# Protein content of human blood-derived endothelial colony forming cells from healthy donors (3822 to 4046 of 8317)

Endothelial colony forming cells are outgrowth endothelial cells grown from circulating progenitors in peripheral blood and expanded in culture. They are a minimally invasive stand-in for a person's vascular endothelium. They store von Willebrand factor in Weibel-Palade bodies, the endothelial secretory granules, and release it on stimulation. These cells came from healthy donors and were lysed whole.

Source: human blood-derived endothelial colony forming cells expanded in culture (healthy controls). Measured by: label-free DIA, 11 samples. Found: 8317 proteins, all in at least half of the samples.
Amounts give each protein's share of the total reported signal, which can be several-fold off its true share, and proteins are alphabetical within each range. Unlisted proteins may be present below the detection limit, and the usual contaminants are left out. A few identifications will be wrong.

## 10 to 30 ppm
AARS2 (Alanine--tRNA ligase, mitochondrial); ACAP2 (Arf-GAP with coiled-coil, ANK repeat and PH domain-containing protein 2); ACOT8 (Acyl-coenzyme A thioesterase 8); ACSF2 (Medium-chain acyl-CoA ligase ACSF2, mitochondrial); ACSL1 (Long-chain-fatty-acid--CoA ligase 1); ADGRG6 (Adhesion G-protein coupled receptor G6); ADGRL2 (Adhesion G protein-coupled receptor L2); AGPAT3 (1-acyl-sn-glycerol-3-phosphate acyltransferase gamma); AHCYL2 (Adenosylhomocysteinase 3); ALDH1A3 (Retinaldehyde dehydrogenase 3); ALG1 (Chitobiosyldiphosphodolichol beta-mannosyltransferase); AMDHD2 (N-acetylglucosamine-6-phosphate deacetylase); APOL3 (Apolipoprotein L3); AQR (RNA helicase aquarius); ARFGEF1 (Brefeldin A-inhibited guanine nucleotide-exchange protein 1); ARHGEF12 (Rho guanine nucleotide exchange factor 12); ARLN (Sarcoplasmic/endoplasmic reticulum calcium ATPase regulator ARLN); ATE1 (Arginyl-tRNA--protein transferase 1); ATP6V0A2 (V-type proton ATPase 116 kDa subunit a 2); BCS1L (Mitochondrial chaperone BCS1); BOD1 (Biorientation of chromosomes in cell division protein 1); BORCS5 (BLOC-1-related complex subunit 5); BORCS7 (BLOC-1-related complex subunit 7).
BPHL (Serine hydrolase BPHL); BRD3 (Bromodomain-containing protein 3); CASP1 (Caspase-1); CCZ1B/CCZ1 (Vacuolar fusion protein CCZ1 homolog B); CDC40 (Pre-mRNA-processing factor 17); CDC42EP2 (Cdc42 effector protein 2); CDK7 (Cyclin-dependent kinase 7); CHAMP1 (Chromosome alignment-maintaining phosphoprotein 1); CHD1L (Chromodomain-helicase-DNA-binding protein 1-like); CHD3 (Chromodomain-helicase-DNA-binding protein 3); CHST14 (Carbohydrate sulfotransferase 14); CLN6 (Ceroid-lipofuscinosis neuronal protein 6); CNOT7 (CCR4-NOT transcription complex subunit 7); COMMD2 (COMM domain-containing protein 2); COX19 (Cytochrome c oxidase assembly protein COX19); CRTC1 (CREB-regulated transcription coactivator 1); CSRP2 (Cysteine and glycine-rich protein 2); CTIF (CBP80/20-dependent translation initiation factor); CTNNBIP1 (Beta-catenin-interacting protein 1); CWF19L1 (CWF19-like protein 1); CYSTM1 (Cysteine-rich and transmembrane domain-containing protein 1); DDX50 (ATP-dependent RNA helicase DDX50); DIMT1 (Dimethyladenosine transferase).
DTD1 (D-aminoacyl-tRNA deacylase 1); EFCAB14 (EF-hand calcium-binding domain-containing protein 14); ELAC2 (Zinc phosphodiesterase ELAC protein 2); ELP1 (Elongator complex protein 1); EML1 (Echinoderm microtubule-associated protein-like 1); EPC1 (Enhancer of polycomb homolog 1); EPS8 (Epidermal growth factor receptor kinase substrate 8); ERGIC2 (Endoplasmic reticulum-Golgi intermediate compartment protein 2); ETV6 (Transcription factor ETV6); EXD2 (Exonuclease 3'-5' domain-containing protein 2); EXOSC9 (Exosome complex component RRP45); FAM177A1 (Protein FAM177A1); FARP1 (FERM, ARHGEF and pleckstrin domain-containing protein 1); FBXL18 (F-box/LRR-repeat protein 18); FMNL2 (Formin-like protein 2); FN3KRP (Ketosamine-3-kinase); FNBP1 (Formin-binding protein 1); FOXP1 (Forkhead box protein P1); FYN (Tyrosine-protein kinase Fyn); GABPA (GA-binding protein alpha chain); GEMIN5 (Gem-associated protein 5); GLT8D1 (Glycosyltransferase 8 domain-containing protein 1); GPALPP1 (GPALPP motifs-containing protein 1).
GPAT3 (Glycerol-3-phosphate acyltransferase 3); GPHN (Gephyrin); GPKOW (G-patch domain and KOW motifs-containing protein); GPR107 (Protein GPR107); GRAP (GRB2-related adapter protein); GRB10 (Growth factor receptor-bound protein 10); GSK3A (Glycogen synthase kinase-3 alpha); GSKIP (GSK3B-interacting protein); GTF2B (Transcription initiation factor IIB); GTF2E1 (General transcription factor IIE subunit 1); HARS2 (Histidine--tRNA ligase, mitochondrial); HDAC6 (Protein deacetylase HDAC6); HPSE (Heparanase); INPP5K (Inositol polyphosphate 5-phosphatase K); IPO8 (Importin-8); ITCH (E3 ubiquitin-protein ligase Itchy homolog); ITGB5 (Integrin beta-5); ITSN2 (Intersectin-2); KDM1A (Lysine-specific histone demethylase 1A); KDSR (3-ketodihydrosphingosine reductase); KIAA1143 (Uncharacterized protein KIAA1143); KIAA2013 (Uncharacterized protein KIAA2013); LANCL2 (LanC-like protein 2).
LARP4 (La-related protein 4); LARS2 (Leucine--tRNA ligase, mitochondrial); LEMD3 (Inner nuclear membrane protein Man1); LRSAM1 (E3 ubiquitin-protein ligase LRSAM1); LYSMD2 (LysM and putative peptidoglycan-binding domain-containing protein 2); MAIP1 (m-AAA protease-interacting protein 1, mitochondrial); MAP3K3 (Mitogen-activated protein kinase kinase kinase 3); MCCC1 (Methylcrotonoyl-CoA carboxylase subunit alpha, mitochondrial); MCMBP (Mini-chromosome maintenance complex-binding protein); MECOM (Histone-lysine N-methyltransferase MECOM); MED15 (Mediator of RNA polymerase II transcription subunit 15); METAP2 (Methionine aminopeptidase 2); MFN2 (Mitofusin-2); Mgu (Uroporphyrinogen-III synthase); MIA3 (Transport and Golgi organization protein 1 homolog); MMGT1 (ER membrane protein complex subunit 5); MON1B (Vacuolar fusion protein MON1 homolog B); MSH3 (DNA mismatch repair protein Msh3); MTM1 (Myotubularin); MYO9A (Unconventional myosin-IXa); MZT2B/MZT2A (Mitotic-spindle organizing protein 2B); NBEAL2 (Neurobeachin-like protein 2); NEK7 (Serine/threonine-protein kinase Nek7).
NELFA (Negative elongation factor A); NFKBIE (NF-kappa-B inhibitor epsilon); NFYC (Nuclear transcription factor Y subunit gamma); NOL4L (Nucleolar protein 4-like); NOL7 (U3 small nucleolar RNA-associated protein NOL7); NOLC1 (Nucleolar and coiled-body phosphoprotein 1); NT5DC1 (5'-nucleotidase domain-containing protein 1); NUMBL (Numb-like protein); OTUD6B (Deubiquitinase OTUD6B); PALS2 (Protein PALS2); PARN (Poly(A)-specific ribonuclease PARN); PDLIM3 (PDZ and LIM domain protein 3); PHF6 (PHD finger protein 6); PI4K2A (Phosphatidylinositol 4-kinase type 2-alpha); PIP5K1A (Phosphatidylinositol 4-phosphate 5-kinase type-1 alpha); PNPLA7/PNPLA6 (Patatin-like phospholipase domain-containing protein 7); POGLUT3 (Protein O-glucosyltransferase 3); POLR1A (DNA-directed RNA polymerase I subunit RPA1); POLR2G (DNA-directed RNA polymerase II subunit RPB7); POLR2M (DNA-directed RNA polymerase II subunit GRINL1A); PPHLN1 (Periphilin-1); PPIL4 (Peptidyl-prolyl cis-trans isomerase-like 4); PPP1R16B (Protein phosphatase 1 regulatory inhibitor subunit 16B).
PPP1R21 (Protein phosphatase 1 regulatory subunit 21); PQBP1 (Polyglutamine-binding protein 1); PREX1 (Phosphatidylinositol 3,4,5-trisphosphate-dependent Rac exchanger 1 protein); PREX2 (Phosphatidylinositol 3,4,5-trisphosphate-dependent Rac exchanger 2 protein); PRORP (Mitochondrial ribonuclease P catalytic subunit); PRPS1 (Ribose-phosphate pyrophosphokinase 1); PRPSAP1 (Phosphoribosyl pyrophosphate synthase-associated protein 1); PTPN14 (Tyrosine-protein phosphatase non-receptor type 14); PTPRA (Receptor-type tyrosine-protein phosphatase alpha); PTRH1 (Peptidyl-tRNA hydrolase); PXMP2 (Peroxisomal membrane protein 2); PYCR3 (Pyrroline-5-carboxylate reductase 3); RAB4A (Ras-related protein Rab-4A); RABEP1 (Rab GTPase-binding effector protein 1); RBM15 (RNA-binding protein 15); RBPMS (RNA-binding protein with multiple splicing); RFC5 (Replication factor C subunit 5); RFLNB (Refilin-B); RIPK1 (Receptor-interacting serine/threonine-protein kinase 1); RNASET2 (Ribonuclease T2); RRAGB/RRAGA (Ras-related GTP-binding protein B); RRP15 (RRP15-like protein); RWDD4 (RWD domain-containing protein 4).
SCAF4 (SR-related and CTD-associated factor 4); SCO2 (Protein SCO2 homolog, mitochondrial); SCYL2 (SCY1-like protein 2); SDAD1 (Protein SDA1 homolog); SEC14L2 (SEC14-like protein 2); SELENBP1 (Methanethiol oxidase); SELP (P-selectin); SETD7 (Histone-lysine N-methyltransferase SETD7); SGTB (Small glutamine-rich tetratricopeptide repeat-containing protein beta); SHE (SH2 domain-containing adapter protein E); SIN3A (Paired amphipathic helix protein Sin3a); SIRT2 (NAD-dependent protein deacetylase sirtuin-2); SLC35F6 (Solute carrier family 35 member F6); SLC4A1AP (Kanadaptin); SMAGP (Small cell adhesion glycoprotein); SMPD4 (Sphingomyelin phosphodiesterase 4); SNF8 (Vacuolar-sorting protein SNF8); SNUPN (Snurportin-1); SOAT1 (Sterol O-acyltransferase 1); SREK1 (Splicing regulatory glutamine/lysine-rich protein 1); SRPK1 (SRSF protein kinase 1); STAT5B (Signal transducer and activator of transcription 5B); STAU2 (Double-stranded RNA-binding protein Staufen homolog 2).
STXBP1 (Syntaxin-binding protein 1); SUOX (Sulfite oxidase, mitochondrial); SUPT4H1 (Transcription elongation factor SPT4); TBC1D10B (TBC1 domain family member 10B); TBC1D17 (TBC1 domain family member 17); TBC1D24 (TBC1 domain family member 24); TBC1D4 (TBC1 domain family member 4); TBCE (Tubulin-specific chaperone E); TBL1XR1 (F-box-like/WD repeat-containing protein TBL1XR1); TBL2 (Transducin beta-like protein 2); TCEAL4 (Transcription elongation factor A protein-like 4); TERF2IP (Telomeric repeat-binding factor 2-interacting protein 1); TFCP2 (Alpha-globin transcription factor CP2); TIMP2 (Metalloproteinase inhibitor 2); TIMP3 (Metalloproteinase inhibitor 3); TJAP1 (Tight junction-associated protein 1); TMEM192 (Transmembrane protein 192); TOR1B (Torsin-1B); TPM2 (Tropomyosin beta chain); TRAPPC2L (Trafficking protein particle complex subunit 2-like protein); TRIM22 (E3 ubiquitin-protein ligase TRIM22); TRIM4 (E3 ubiquitin-protein ligase TRIM4); TRRAP (Transformation/transcription domain-associated protein).
TTC13 (Tetratricopeptide repeat protein 13); TXNIP (Thioredoxin-interacting protein); UBAC2 (Ubiquitin-associated domain-containing protein 2); UBE2O ((E3-independent) E2 ubiquitin-conjugating enzyme); UBE2Q1 (Ubiquitin-conjugating enzyme E2 Q1); UQCC4 (Ubiquinol-cytochrome c reductase complex assembly factor 4); USP25 (Ubiquitin carboxyl-terminal hydrolase 25); UTP15 (U3 small nucleolar RNA-associated protein 15 homolog); VPS36 (Vacuolar protein-sorting-associated protein 36); VPS45 (Vacuolar protein sorting-associated protein 45); VPS53 (Vacuolar protein sorting-associated protein 53 homolog); WIZ (Protein Wiz); YY2/YY1 (Transcription factor YY2); ZC3H4 (Zinc finger CCCH domain-containing protein 4); ZC3HC1 (Zinc finger C3HC-type protein 1); ZFYVE1 (Zinc finger FYVE domain-containing protein 1); ZNF346 (Zinc finger protein 346); ZPR1 (Zinc finger protein ZPR1).